**collagen alpha-2(I) chain precursor (NP_001230584.1) in Sus scrofa**

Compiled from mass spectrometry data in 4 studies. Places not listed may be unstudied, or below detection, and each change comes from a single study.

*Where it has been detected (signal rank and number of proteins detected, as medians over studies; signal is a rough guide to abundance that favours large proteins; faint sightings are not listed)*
maxillary alveolar bone  #2 of 430 (1 study)
mandibular alveolar bone  #2 of 400 (1 study)
skeletal muscle (thigh)  #100 of 1700 (1 study)
biceps femoris muscle  #82 of 910 (1 study)
skeletal muscle (upper arm)  #160 of 1600 (1 study)
triceps brachii muscle  #130 of 950 (1 study)
skeletal muscle  #210 of 1800 (2 studies, 150 to 270)
heart  #220 of 900 (1 study)
muscle satellite cells  #520 of 2700 (1 study)